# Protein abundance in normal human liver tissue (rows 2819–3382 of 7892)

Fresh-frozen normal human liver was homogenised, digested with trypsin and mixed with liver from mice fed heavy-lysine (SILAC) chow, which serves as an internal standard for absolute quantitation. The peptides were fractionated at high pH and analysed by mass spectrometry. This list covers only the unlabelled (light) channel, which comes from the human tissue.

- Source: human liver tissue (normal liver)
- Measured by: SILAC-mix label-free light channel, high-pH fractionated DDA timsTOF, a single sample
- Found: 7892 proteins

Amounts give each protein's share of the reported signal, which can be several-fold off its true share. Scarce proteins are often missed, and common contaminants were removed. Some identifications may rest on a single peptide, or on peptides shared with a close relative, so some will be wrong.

gene name	name	share (ppm)
BAX	Apoptosis regulator BAX	26
CA3	Carbonic anhydrase 3	25
FKBP1A	Peptidyl-prolyl cis-trans isomerase FKBP1A	25
EXOSC8	Exosome complex component RRP43	25
FHIP2A	FHF complex subunit HOOK interacting protein 2A	25
METAP1	Methionine aminopeptidase 1	25
F10	Coagulation factor X	25
SLC25A22	Mitochondrial glutamate carrier 1	25
TOMM40	Mitochondrial import receptor subunit TOM40 homolog	25
LSM2	U6 snRNA-associated Sm-like protein LSm2	25
PPM1F	Protein phosphatase 1F	25
MRPS22	Small ribosomal subunit protein mS22	25
GSTT2	Glutathione S-transferase theta-2	25
SLC25A24	Mitochondrial adenyl nucleotide antiporter SLC25A24	25
RCC2	Protein RCC2	25
PHF6	PHD finger protein 6	25
UBR1	E3 ubiquitin-protein ligase UBR1	25
MACROD1	ADP-ribose glycohydrolase MACROD1	25
PRUNE1	Exopolyphosphatase PRUNE1	25
TUBB6	Tubulin beta-6 chain	25
COQ5	2-methoxy-6-polyprenyl-1,4-benzoquinol methylase, mitochondrial	25
CWF19L1	CWF19-like protein 1	25
SRSF11	Serine/arginine-rich splicing factor 11	25
MARK3	MAP/microtubule affinity-regulating kinase 3	25
SLC3A2	Amino acid transporter heavy chain SLC3A2	25
WBP11	WW domain-binding protein 11	25
CDK5	Cyclin-dependent kinase 5	25
RRP12	RRP12-like protein	25
HGS	Hepatocyte growth factor-regulated tyrosine kinase substrate	25
ATP2B2	Plasma membrane calcium-transporting ATPase 2	25
CRYM	Ketimine reductase mu-crystallin	25
CNPY2	Protein canopy homolog 2	25
UROD	Uroporphyrinogen decarboxylase	25
LRRFIP2	Leucine-rich repeat flightless-interacting protein 2	25
GIPC2	PDZ domain-containing protein GIPC2	25
TIMM9	Mitochondrial import inner membrane translocase subunit Tim9	25
DDRGK1	DDRGK domain-containing protein 1	25
ARL6IP5	PRA1 family protein 3	25
RRAGC	Ras-related GTP-binding protein C	25
GYS1	Glycogen [starch] synthase, muscle	25
ZC3H15	Zinc finger CCCH domain-containing protein 15	25
ENDOD1	Endonuclease domain-containing 1 protein	25
CD302	CD302 antigen	25
MSH6	DNA mismatch repair protein Msh6	24
SEC11A	Signal peptidase complex catalytic subunit SEC11A	24
WDR91	WD repeat-containing protein 91	24
DDC	Aromatic-L-amino-acid decarboxylase	24
EMC1	ER membrane protein complex subunit 1	24
BCAP29	B-cell receptor-associated protein 29	24
GMPPA	Mannose-1-phosphate guanylyltransferase regulatory subunit alpha	24
FMO4	Dimethylaniline monooxygenase [N-oxide-forming] 4	24
ABHD6	Monoacylglycerol lipase ABHD6	24
GIMAP8	GTPase IMAP family member 8	24
LARP7	La-related protein 7	24
PFDN5	Prefoldin subunit 5	24
RAE1	mRNA export factor RAE1	24
NUMB	Protein numb homolog	24
NAE1	NEDD8-activating enzyme E1 regulatory subunit	24
COPG2	Coatomer subunit gamma-2	24
SNRPB2	U2 small nuclear ribonucleoprotein B''	24
ADNP	Activity-dependent neuroprotector homeobox protein	24
SUGP1	SURP and G-patch domain-containing protein 1	24
ABI1	Abl interactor 1	24
GNAO1	Guanine nucleotide-binding protein G(o) subunit alpha	24
PTGES2	Prostaglandin E synthase 2	24
FGL2	Fibroleukin	24
ITGB5	Integrin beta-5	24
CHP1	Calcineurin B homologous protein 1	24
GNAQ	Guanine nucleotide-binding protein G(q) subunit alpha	24
NKAP	NF-kappa-B-activating protein	24
ENOPH1	Enolase-phosphatase E1	24
LIG3	DNA ligase 3	24
LSM6	U6 snRNA-associated Sm-like protein LSm6	24
GPD1L	Glycerol-3-phosphate dehydrogenase 1-like protein	24
CRYAB	Alpha-crystallin B chain	24
CPSF7	Cleavage and polyadenylation specificity factor subunit 7	24
DUT	Deoxyuridine 5'-triphosphate nucleotidohydrolase, mitochondrial	24
NUP50	Nuclear pore complex protein Nup50	24
MIOS	GATOR2 complex protein MIOS	24
AGO1	Protein argonaute-1	24
CYBC1	Cytochrome b-245 chaperone 1	24
GYPA	Glycophorin-A	24
TMEM109	Voltage-gated monoatomic cation channel TMEM109	24
ARSL	Arylsulfatase L	24
CCDC6	Coiled-coil domain-containing protein 6	24
TUT7	Terminal uridylyltransferase 7	24
CPSF3	Cleavage and polyadenylation specificity factor subunit 3	24
FNBP1	Formin-binding protein 1	24
DNAJB12	DnaJ homolog subfamily B member 12	24
PPP4R2	Serine/threonine-protein phosphatase 4 regulatory subunit 2	24
BLTP2	Bridge-like lipid transfer protein family member 2	24
CERT1	Ceramide transfer protein	24
CUL4B	Cullin-4B	24
RBPMS	RNA-binding protein with multiple splicing	24
SETD7	Histone-lysine N-methyltransferase SETD7	24
DAP3	Small ribosomal subunit protein mS29	23
PAFAH1B2	Platelet-activating factor acetylhydrolase IB subunit alpha2	23
DHRS11	Dehydrogenase/reductase SDR family member 11	23
S100A6	Protein S100-A6	23
CEACAM6	Cell adhesion molecule CEACAM6	23
RPL15	Large ribosomal subunit protein eL15	23
MSH2	DNA mismatch repair protein Msh2	23
GEMIN5	Gem-associated protein 5	23
APBB1IP	Amyloid beta A4 precursor protein-binding family B member 1-interacting protein	23
PFKM	ATP-dependent 6-phosphofructokinase, muscle type	23
MSH3	DNA mismatch repair protein Msh3	23
GOLPH3	Golgi phosphoprotein 3	23
DBN1	Drebrin	23
IGHMBP2	DNA-binding protein SMUBP-2	23
ATM	Serine-protein kinase ATM	23
GAPVD1	GTPase-activating protein and VPS9 domain-containing protein 1	23
MTX2	Metaxin-2	23
AKAP8	A-kinase anchor protein 8	23
DIS3L2	DIS3-like exonuclease 2	23
CHTOP	Chromatin target of PRMT1 protein	23
SUN1	SUN domain-containing protein 1	23
POLR2C	DNA-directed RNA polymerase II subunit RPB3	23
MTPAP	Poly(A) RNA polymerase, mitochondrial	23
LYPLAL1	Lysophospholipase-like protein 1	23
ACP2	Lysosomal acid phosphatase	23
BST1	ADP-ribosyl cyclase/cyclic ADP-ribose hydrolase 2	23
ADGRL2	Adhesion G protein-coupled receptor L2	23
AMPD3	AMP deaminase 3	23
MTRES1	Mitochondrial transcription rescue factor 1	23
MRPL15	Large ribosomal subunit protein uL15m	23
ARHGAP45	Rho GTPase-activating protein 45	23
INPP5D	Phosphatidylinositol 3,4,5-trisphosphate 5-phosphatase 1	23
EIF2B4	Translation initiation factor eIF2B subunit delta	23
WASL	Actin nucleation-promoting factor WASL	23
ACAD10	Acyl-CoA dehydrogenase family member 10	23
PRKG1	cGMP-dependent protein kinase 1	23
TMEM33	Transmembrane protein 33	23
QTRT1	Queuine tRNA-ribosyltransferase catalytic subunit 1	23
MT-ND1	NADH-ubiquinone oxidoreductase chain 1	23
FUNDC2	FUN14 domain-containing protein 2	23
CPA3	Mast cell carboxypeptidase A	23
UBE2I	SUMO-conjugating enzyme UBC9	23
LPGAT1	Acyl-CoA:lysophosphatidylglycerol acyltransferase 1	23
TRAPPC12	Trafficking protein particle complex subunit 12	23
HECTD1	E3 ubiquitin-protein ligase HECTD1	23
HPCAL1	Hippocalcin-like protein 1	23
L3HYPDH	Trans-3-hydroxy-L-proline dehydratase	23
NMRK1	Nicotinamide riboside kinase 1	23
ITPR1	Inositol 1,4,5-trisphosphate-gated calcium channel ITPR1	23
ITPA	Inosine triphosphate pyrophosphatase	23
ARAF	Serine/threonine-protein kinase A-Raf	23
ABCF3	ATP-binding cassette sub-family F member 3	23
RBM14	RNA-binding protein 14	23
VPS50	Syndetin	23
BANF1	Barrier-to-autointegration factor	23
EIF3K	Eukaryotic translation initiation factor 3 subunit K	23
TMED1	Transmembrane emp24 domain-containing protein 1	23
DHX29	ATP-dependent RNA helicase DHX29	23
CCDC50	Coiled-coil domain-containing protein 50	23
ALDH16A1	Aldehyde dehydrogenase family 16 member A1	23
ENY2	Transcription and mRNA export factor ENY2	23
MAPK3	Mitogen-activated protein kinase 3	23
CRNKL1	Crooked neck-like protein 1	23
PHF5A	PHD finger-like domain-containing protein 5A	23
VPS26C	Vacuolar protein sorting-associated protein 26C	23
RNASEH2A	Ribonuclease H2 subunit A	23
DNAJC25	DnaJ homolog subfamily C member 25	23
SHFL	Shiftless antiviral inhibitor of ribosomal frameshifting protein	23
AIDA	Axin interactor, dorsalization-associated protein	22
NOC2L	Nucleolar complex protein 2 homolog	22
RALB	Ras-related protein Ral-B	22
ARMCX3	Armadillo repeat-containing X-linked protein 3	22
SDC4	Syndecan-4	22
ATAD3B	ATPase family AAA domain-containing protein 3B	22
RDH14	Retinol dehydrogenase 14	22
ERLEC1	Endoplasmic reticulum lectin 1	22
PPP6R2	Serine/threonine-protein phosphatase 6 regulatory subunit 2	22
AGFG1	Arf-GAP domain and FG repeat-containing protein 1	22
EML3	Echinoderm microtubule-associated protein-like 3	22
NOC3L	Nucleolar complex protein 3 homolog	22
PACS1	Phosphofurin acidic cluster sorting protein 1	22
WDR82	WD repeat-containing protein 82	22
TIPRL	TIP41-like protein	22
DAPK1	Death-associated protein kinase 1	22
NUDCD2	NudC domain-containing protein 2	22
MARCKSL1	MARCKS-related protein	22
RAB32	Ras-related protein Rab-32	22
PLOD1	Procollagen-lysine,2-oxoglutarate 5-dioxygenase 1	22
MAD1L1	Mitotic spindle assembly checkpoint protein MAD1	22
LAD1	Ladinin-1	22
GBP7	Guanylate-binding protein 7	22
DGKA	Diacylglycerol kinase alpha	22
NOLC1	Nucleolar and coiled-body phosphoprotein 1	22
H1-1	Histone H1.1	22
PRKCI	Protein kinase C iota type	22
ARMC1	Armadillo repeat-containing protein 1	22
CXADR	Coxsackievirus and adenovirus receptor	22
GNL3	Guanine nucleotide-binding protein-like 3	22
CDS2	Phosphatidate cytidylyltransferase 2	22
ERCC5	DNA excision repair protein ERCC-5	22
SMARCD2	SWI/SNF-related matrix-associated actin-dependent regulator of chromatin subfamily D member 2	22
NAA10	N-alpha-acetyltransferase 10	22
BTN3A3	Butyrophilin subfamily 3 member A3	22
FNTA	Protein farnesyltransferase/geranylgeranyltransferase type-1 subunit alpha	22
PSTPIP2	Proline-serine-threonine phosphatase-interacting protein 2	22
DPF2	Zinc finger protein ubi-d4	22
ARF5	ADP-ribosylation factor 5	22
FNDC3B	Fibronectin type III domain-containing protein 3B	22
PLEKHA5	Pleckstrin homology domain-containing family A member 5	22
RTN4IP1	NAD(P)H oxidoreductase RTN4IP1, mitochondrial	22
LLGL2	LLGL scribble cell polarity complex component 2	22
MRPL1	Large ribosomal subunit protein uL1m	22
RELCH	RAB11-binding protein RELCH	22
PAPOLA	Poly(A) polymerase alpha	22
PZP	Pregnancy zone protein	22
OSBPL8	Oxysterol-binding protein-related protein 8	22
GCLM	Glutamate--cysteine ligase regulatory subunit	22
MAPKAPK2	MAP kinase-activated protein kinase 2	22
SEC61B	Protein transport protein Sec61 subunit beta	22
RNASE3	Eosinophil cationic protein	22
NCF2	Neutrophil cytosol factor 2	22
TAP1	Antigen peptide transporter 1	22
STEEP1	STING ER exit protein	22
TARDBP	TAR DNA-binding protein 43	22
COX6B1	Cytochrome c oxidase subunit 6B1	21
COX20	Cytochrome c oxidase assembly protein COX20, mitochondrial	21
ASCC3	Activating signal cointegrator 1 complex subunit 3	21
DAB2	Disabled homolog 2	21
CIAPIN1	Anamorsin	21
WDR11	WD repeat-containing protein 11	21
GUCY1A1	Guanylate cyclase soluble subunit alpha-1	21
VPS11	Vacuolar protein sorting-associated protein 11 homolog	21
LSM5	U6 snRNA-associated Sm-like protein LSm5	21
SGTA	Small glutamine-rich tetratricopeptide repeat-containing protein alpha	21
PALLD	Palladin	21
ANKRD44	Serine/threonine-protein phosphatase 6 regulatory ankyrin repeat subunit B	21
PDE2A	cGMP-dependent 3',5'-cyclic phosphodiesterase	21
TMEM256	Transmembrane protein 256	21
CROT	Peroxisomal carnitine O-octanoyltransferase	21
TIMM23	Mitochondrial import inner membrane translocase subunit Tim23	21
HECTD4	Probable E3 ubiquitin-protein ligase HECTD4	21
XPC	DNA repair protein complementing XP-C cells	21
CD14	Monocyte differentiation antigen CD14	21
ARHGAP17	Rho GTPase-activating protein 17	21
ADPGK	ADP-dependent glucokinase	21
DAAM1	Disheveled-associated activator of morphogenesis 1	21
NDUFS7	NADH dehydrogenase [ubiquinone] iron-sulfur protein 7, mitochondrial	21
EIF2B5	Translation initiation factor eIF2B subunit epsilon	21
GTF2B	Transcription initiation factor IIB	21
COBL	Protein cordon-bleu	21
TBCD	Tubulin-specific chaperone D	21
PCNT	Pericentrin	21
GPD2	Glycerol-3-phosphate dehydrogenase, mitochondrial	21
ATP2A3	Sarcoplasmic/endoplasmic reticulum calcium ATPase 3	21
PFDN4	Prefoldin subunit 4	21
RBM26	RNA-binding protein 26	21
SCRN1	Secernin-1	21
CSNK1A1	Casein kinase I isoform alpha	21
CMA1	Chymase	21
ABCB10	ATP-binding cassette sub-family B member 10, mitochondrial	21
TOM1L1	TOM1-like protein 1	21
RBM47	RNA-binding protein 47	21
TP53RK	EKC/KEOPS complex subunit TP53RK	21
HDGFL2	Hepatoma-derived growth factor-related protein 2	21
MT1E	Metallothionein-1E	21
MTMR10	Myotubularin-related protein 10	21
PLPP3	Phospholipid phosphatase 3	21
ARSB	Arylsulfatase B	21
LPA	Apolipoprotein(a)	21
SCRN2	Secernin-2	21
UBR2	E3 ubiquitin-protein ligase UBR2	21
HSPB6	Heat shock protein beta-6	21
BAG1	BAG family molecular chaperone regulator 1	21
PPFIBP1	Liprin-beta-1	21
ARMC10	Armadillo repeat-containing protein 10	21
PPIE	Peptidyl-prolyl cis-trans isomerase E	21
S100A16	Protein S100-A16	21
RRP1B	Ribosomal RNA processing protein 1 homolog B	21
EXOC3L4	Exocyst complex component 3-like protein 4	21
HSD17B7	3-keto-steroid reductase/17-beta-hydroxysteroid dehydrogenase 7	21
ABCC3	ATP-binding cassette sub-family C member 3	21
RNF14	E3 ubiquitin-protein ligase RNF14	21
DTYMK	Thymidylate kinase	21
STRN3	Striatin-3	21
NDUFA2	NADH dehydrogenase [ubiquinone] 1 alpha subcomplex subunit 2	21
CTNNA2	Catenin alpha-2	21
HNRNPH2	Heterogeneous nuclear ribonucleoprotein H2	20
SNRNP40	U5 small nuclear ribonucleoprotein 40 kDa protein	20
RNF123	E3 ubiquitin-protein ligase RNF123	20
TRIOBP	TRIO and F-actin-binding protein	20
ELMOD2	ELMO domain-containing protein 2	20
PAFAH2	Platelet-activating factor acetylhydrolase 2, cytoplasmic	20
PUDP	Pseudouridine-5'-phosphatase	20
PPIP5K2	Inositol hexakisphosphate and diphosphoinositol-pentakisphosphate kinase 2	20
PTCD3	Small ribosomal subunit protein mS39	20
NCOR2	Nuclear receptor corepressor 2	20
CTPS1	CTP synthase 1	20
NUP62	Nuclear pore glycoprotein p62	20
NXF1	Nuclear RNA export factor 1	20
GIT2	ARF GTPase-activating protein GIT2	20
FBXO7	F-box only protein 7	20
EEF1A2	Elongation factor 1-alpha 2	20
INTS3	Integrator complex subunit 3	20
SMARCE1	SWI/SNF-related matrix-associated actin-dependent regulator of chromatin subfamily E member 1	20
SH2D4A	SH2 domain-containing protein 4A	20
PRKRA	Interferon-inducible double-stranded RNA-dependent protein kinase activator A	20
SLC27A4	Long-chain fatty acid transport protein 4	20
CSTF2	Cleavage stimulation factor subunit 2	20
APPL2	DCC-interacting protein 13-beta	20
RAB5A	Ras-related protein Rab-5A	20
VPS45	Vacuolar protein sorting-associated protein 45	20
HSCB	Iron-sulfur cluster co-chaperone protein HscB	20
SFN	14-3-3 protein sigma	20
D2HGDH	D-2-hydroxyglutarate dehydrogenase, mitochondrial	20
LEMD3	Inner nuclear membrane protein Man1	20
RENBP	N-acylglucosamine 2-epimerase	20
SEC11C	Signal peptidase complex catalytic subunit SEC11C	20
TMEM30A	Cell cycle control protein 50A	20
SELENOO	Protein adenylyltransferase SelO, mitochondrial	20
NMT2	Glycylpeptide N-tetradecanoyltransferase 2	20
MCAM	Cell surface glycoprotein MUC18	20
SPATA20	Spermatogenesis-associated protein 20	20
NPEPL1	Probable aminopeptidase NPEPL1	20
CAMK1	Calcium/calmodulin-dependent protein kinase type 1	20
ARPIN	Arpin	20
DOCK7	Dedicator of cytokinesis protein 7	20
RMC1	Regulator of MON1-CCZ1 complex	20
GOLIM4	Golgi integral membrane protein 4	20
BCAT2	Branched-chain-amino-acid aminotransferase, mitochondrial	20
NDRG3	Protein NDRG3	20
PLIN1	Perilipin-1	20
ATP8A1	Phospholipid-transporting ATPase IA	20
GSDMD	Gasdermin-D	20
SMARCA1	SWI/SNF-related matrix-associated actin-dependent regulator of chromatin subfamily A member 1	20
RPS28	Small ribosomal subunit protein eS28	20
BOD1L1	Biorientation of chromosomes in cell division protein 1-like 1	20
SIN3A	Paired amphipathic helix protein Sin3a	20
RPS6KA1	Ribosomal protein S6 kinase alpha-1	20
ABCB8	Mitochondrial potassium channel ATP-binding subunit	20
TM9SF2	Transmembrane 9 superfamily member 2	20
OMA1	Metalloendopeptidase OMA1, mitochondrial	20
CUX1	Homeobox protein cut-like 1	20
DDX41	Probable ATP-dependent RNA helicase DDX41	20
IKBIP	Inhibitor of nuclear factor kappa-B kinase-interacting protein	20
DNAJC10	DnaJ homolog subfamily C member 10	20
SERPINB8	Serpin B8	20
PPP2R1B	Serine/threonine-protein phosphatase 2A 65 kDa regulatory subunit A beta isoform	20
SNCG	Gamma-synuclein	19
ASPA	Aspartoacylase	19
NUP85	Nuclear pore complex protein Nup85	19
ARHGAP18	Rho GTPase-activating protein 18	19
TOR1AIP2	Torsin-1A-interacting protein 2	19
ENOSF1	Mitochondrial enolase superfamily member 1	19
GALNS	N-acetylgalactosamine-6-sulfatase	19
NDUFB11	NADH dehydrogenase [ubiquinone] 1 beta subcomplex subunit 11, mitochondrial	19
FOLR2	Folate receptor beta	19
SSR3	Translocon-associated protein subunit gamma	19
MAP2K4	Dual specificity mitogen-activated protein kinase kinase 4	19
STUB1	E3 ubiquitin-protein ligase CHIP	19
FYB1	FYN-binding protein 1	19
CCZ1B	Vacuolar fusion protein CCZ1 homolog B	19
RIC8A	Chaperone Ric-8A	19
CAP2	Adenylyl cyclase-associated protein 2	19
COG3	Conserved oligomeric Golgi complex subunit 3	19
IDH3G	Isocitrate dehydrogenase [NAD] subunit gamma, mitochondrial	19
NCEH1	Neutral cholesterol ester hydrolase 1	19
SLC25A16	Solute carrier family 25 member 16	19
RALGAPA2	Ral GTPase-activating protein subunit alpha-2	19
HMGN1	Non-histone chromosomal protein HMG-14	19
SURF1	Surfeit locus protein 1	19
GNB4	Guanine nucleotide-binding protein subunit beta-4	19
ARIH1	E3 ubiquitin-protein ligase ARIH1	19
MCU	Calcium uniporter protein, mitochondrial	19
CALB2	Calretinin	19
SCAMP1	Secretory carrier-associated membrane protein 1	19
GBP2	Guanylate-binding protein 2	19
WDFY1	WD repeat and FYVE domain-containing protein 1	19
LIMS2	LIM and senescent cell antigen-like-containing domain protein 2	19
PLEKHF2	Pleckstrin homology domain-containing family F member 2	19
PTTG1IP	Pituitary tumor-transforming gene 1 protein-interacting protein	19
ALDH1A3	Retinaldehyde dehydrogenase 3	19
GSDME	Gasdermin-E	19
NDUFS5	NADH dehydrogenase [ubiquinone] iron-sulfur protein 5	19
KRTCAP2	Dolichyl-diphosphooligosaccharide--protein glycosyltransferase subunit KCP2	19
RAPH1	Ras-associated and pleckstrin homology domains-containing protein 1	19
UGT1A3	UDP-glucuronosyltransferase 1A3	19
MRPL39	Large ribosomal subunit protein mL39	19
RPL22L1	Ribosomal protein eL22-like	19
CCDC134	Coiled-coil domain-containing protein 134	19
APOC4	Apolipoprotein C-IV	19
SLC19A3	Thiamine transporter 2	19
MTR	Methionine synthase	19
SNX4	Sorting nexin-4	19
PSME4	Proteasome activator complex subunit 4	19
ENSA	Alpha-endosulfine	19
KCTD21	BTB/POZ domain-containing protein KCTD21	19
MAN1A1	Mannosyl-oligosaccharide 1,2-alpha-mannosidase IA	19
CHI3L1	Chitinase-3-like protein 1	19
MMP8	Neutrophil collagenase	19
SEC23B	Protein transport protein Sec23B	19
COG5	Conserved oligomeric Golgi complex subunit 5	19
KYAT1	Kynurenine--oxoglutarate transaminase 1	19
PLEKHO2	Pleckstrin homology domain-containing family O member 2	19
DENND4C	DENN domain-containing protein 4C	19
AKAP13	A-kinase anchor protein 13	19
HEXA	Beta-hexosaminidase subunit alpha	19
VPS4A	Vacuolar protein sorting-associated protein 4A	19
MFAP1	Microfibrillar-associated protein 1	19
VWA5A	von Willebrand factor A domain-containing protein 5A	19
MT1H	Metallothionein-1H	19
SLC44A2	Choline transporter-like protein 2	19
SLC25A44	Solute carrier family 25 member 44	19
TRA2B	Transformer-2 protein homolog beta	19
HPR	Haptoglobin-related protein	19
RBBP6	E3 ubiquitin-protein ligase RBBP6	18
DIDO1	Death-inducer obliterator 1	18
THOC1	THO complex subunit 1	18
CFP	Properdin	18
UBA7	Ubiquitin-like modifier-activating enzyme 7	18
OXA1L	Mitochondrial inner membrane protein OXA1L	18
RNF20	E3 ubiquitin-protein ligase BRE1A	18
SLC35A4	SLC35A4 upstream open reading frame protein	18
NELFB	Negative elongation factor B	18
CCDC12	Coiled-coil domain-containing protein 12	18
PLD3	5'-3' exonuclease PLD3	18
SELENOF	Selenoprotein F	18
BRIX1	Ribosome biogenesis protein BRX1 homolog	18
STK3	Serine/threonine-protein kinase 3	18
METTL26	Methyltransferase-like 26	18
PACSIN3	Protein kinase C and casein kinase substrate in neurons protein 3	18
RBMXL1	RNA binding motif protein, X-linked-like-1	18
ABI3BP	Target of Nesh-SH3	18
ALKBH5	RNA demethylase ALKBH5	18
SH3BP1	SH3 domain-binding protein 1	18
SLC25A25	Mitochondrial adenyl nucleotide antiporter SLC25A25	18
ITGA6	Integrin alpha-6	18
SLMAP	Sarcolemmal membrane-associated protein	18
F13B	Coagulation factor XIII B chain	18
EXOC3	Exocyst complex component 3	18
COG1	Conserved oligomeric Golgi complex subunit 1	18
CARS2	Probable cysteine--tRNA ligase, mitochondrial	18
SLC37A4	Glucose-6-phosphate exchanger SLC37A4	18
VPS53	Vacuolar protein sorting-associated protein 53 homolog	18
EML1	Echinoderm microtubule-associated protein-like 1	18
STK25	Serine/threonine-protein kinase 25	18
SORBS3	Vinexin	18
FBXO22	F-box only protein 22	18
AGPAT2	1-acyl-sn-glycerol-3-phosphate acyltransferase beta	18
PON2	Serum paraoxonase/arylesterase 2	18
NFIB	Nuclear factor 1 B-type	18
RAB12	Ras-related protein Rab-12	18
WAPL	Wings apart-like protein homolog	18
PDCD6	Programmed cell death protein 6	18
CLMN	Calmin	18
PPP2CA	Serine/threonine-protein phosphatase 2A catalytic subunit alpha isoform	18
NMI	N-myc-interactor	18
CPNE2	Copine-2	18
TRMU	Mitochondrial tRNA-specific 2-thiouridylase 1	18
COLGALT1	Procollagen galactosyltransferase 1	18
ACOT7	Cytosolic acyl coenzyme A thioester hydrolase	18
HEATR1	HEAT repeat-containing protein 1	18
TP53I3	Quinone oxidoreductase PIG3	18
DNAJB4	DnaJ homolog subfamily B member 4	18
SRRM2	Serine/arginine repetitive matrix protein 2	18
XPOT	Exportin-T	18
SLC33A1	Acetyl-coenzyme A transporter 1	18
CADM1	Cell adhesion molecule 1	18
ERBIN	Erbin	18
TBXAS1	Thromboxane-A synthase	18
GRAMD4	GRAM domain-containing protein 4	18
SSH3	Protein phosphatase Slingshot homolog 3	18
HMGCR	3-hydroxy-3-methylglutaryl-coenzyme A reductase	18
BRD3	Bromodomain-containing protein 3	18
CYBA	Cytochrome b-245 light chain	18
GYG2	Glycogenin-2	18
WASH3P	Putative WAS protein family homolog 3	18
SLC29A1	Equilibrative nucleoside transporter 1	18
COA4	Cytochrome c oxidase assembly factor 4 homolog, mitochondrial	18
IKBKB	Inhibitor of nuclear factor kappa-B kinase subunit beta	18
MYCBP2	E3 ubiquitin-protein ligase MYCBP2	18
ZC3H11A	Zinc finger CCCH domain-containing protein 11A	18
POLR2G	DNA-directed RNA polymerase II subunit RPB7	18
CHN2	Beta-chimaerin	18
CLCC1	Chloride channel CLIC-like protein 1	18
DHX38	Pre-mRNA-splicing factor ATP-dependent RNA helicase PRP16	18
COPS7B	COP9 signalosome complex subunit 7b	18
WDR33	pre-mRNA 3' end processing protein WDR33	17
QSOX1	Sulfhydryl oxidase 1	17
MDN1	Midasin	17
SIRT3	NAD-dependent protein deacetylase sirtuin-3, mitochondrial	17
AUP1	Lipid droplet-regulating VLDL assembly factor AUP1	17
AQR	RNA helicase aquarius	17
ALOX5	Polyunsaturated fatty acid 5-lipoxygenase	17
FCGR2B	Low affinity immunoglobulin gamma Fc region receptor II-b	17
SNAP23	Synaptosomal-associated protein 23	17
C12orf57	Protein C10	17
HDAC1	Histone deacetylase 1	17
VPS52	Vacuolar protein sorting-associated protein 52 homolog	17
RAB4A	Ras-related protein Rab-4A	17
HSPA12A	Heat shock 70 kDa protein 12A	17
LANCL1	Glutathione S-transferase LANCL1	17
PTPN12	Tyrosine-protein phosphatase non-receptor type 12	17
TRIP4	Activating signal cointegrator 1	17
HLA-DRB1	HLA class II histocompatibility antigen, DRB1 beta chain	17
ACTR1B	Beta-centractin	17
COG8	Conserved oligomeric Golgi complex subunit 8	17
ARFGAP1	ADP-ribosylation factor GTPase-activating protein 1	17
VPS25	Vacuolar protein-sorting-associated protein 25	17
KIF21A	Kinesin-like protein KIF21A	17
TRIR	Telomerase RNA component interacting RNase	17
DMTN	Dematin	17
IRF2BP2	Interferon regulatory factor 2-binding protein 2	17
LTN1	E3 ubiquitin-protein ligase listerin	17
CDKN2AIP	CDKN2A-interacting protein	17
ADPRS	ADP-ribosylhydrolase ARH3	17
AHNAK2	Protein AHNAK2	17
PDCD10	Programmed cell death protein 10	17
SMYD5	Protein-lysine N-trimethyltransferase SMYD5	17
SPART	Spartin	17
LCP2	Lymphocyte cytosolic protein 2	17
CHIT1	Chitotriosidase-1	17
BNIP1	Vesicle transport protein SEC20	17
STAMBP	STAM-binding protein	17
GPNMB	Transmembrane glycoprotein NMB	17
NRDC	Nardilysin	17
AARS2	Alanine--tRNA ligase, mitochondrial	17
FAS	Tumor necrosis factor receptor superfamily member 6	17
LARS2	Leucine--tRNA ligase, mitochondrial	17
PARN	Poly(A)-specific ribonuclease PARN	17
RBMS1	RNA-binding motif, single-stranded-interacting protein 1	17
RRM2B	Ribonucleoside-diphosphate reductase subunit M2 B	17
DCAF1	DDB1- and CUL4-associated factor 1	17
CSNK2A2	Casein kinase II subunit alpha'	17
VPS26B	Vacuolar protein sorting-associated protein 26B	17
CASP8	Caspase-8	17
CNK3/IPCEF1	CNK3/IPCEF1 fusion protein	17
SP100	Nuclear autoantigen Sp-100	17
YARS2	Tyrosine--tRNA ligase, mitochondrial	17
MAP7	Ensconsin	17
RAB13	Ras-related protein Rab-13	17
HEATR5B	HEAT repeat-containing protein 5B	17
SIAE	Sialate O-acetylesterase	17
SKAP2	Src kinase-associated phosphoprotein 2	17
NFKB2	Nuclear factor NF-kappa-B p100 subunit	17
PI4K2A	Phosphatidylinositol 4-kinase type 2-alpha	17
TPPP3	Tubulin polymerization-promoting protein family member 3	17
SYNJ2BP	Synaptojanin-2-binding protein	17
ARGLU1	Arginine and glutamate-rich protein 1	17
CSNK2B	Casein kinase II subunit beta	17
RXRA	Retinoic acid receptor RXR-alpha	17
BAG2	BAG family molecular chaperone regulator 2	17
SERPINE2	Glia-derived nexin	17
KCTD12	BTB/POZ domain-containing protein KCTD12	17
PIK3C2A	Phosphatidylinositol 4-phosphate 3-kinase C2 domain-containing subunit alpha	17
ZC3H18	Zinc finger CCCH domain-containing protein 18	17
ATP1B3	Sodium/potassium-transporting ATPase subunit beta-3	17
OCLN	Occludin	17
SERPINA7	Thyroxine-binding globulin	17
SCYL2	SCY1-like protein 2	17
NECAP2	Adaptin ear-binding coat-associated protein 2	17
MGST2	Microsomal glutathione S-transferase 2	17
TRAPPC11	Trafficking protein particle complex subunit 11	17
LYVE1	Lymphatic vessel endothelial hyaluronic acid receptor 1	17
MRPS35	Small ribosomal subunit protein mS35	17
STRIP1	Striatin-interacting protein 1	17
TEX2	Testis-expressed protein 2	17
ADA2	Adenosine deaminase 2	17
RNASE6	Ribonuclease K6	17
MARCHF5	E3 ubiquitin-protein ligase MARCHF5	16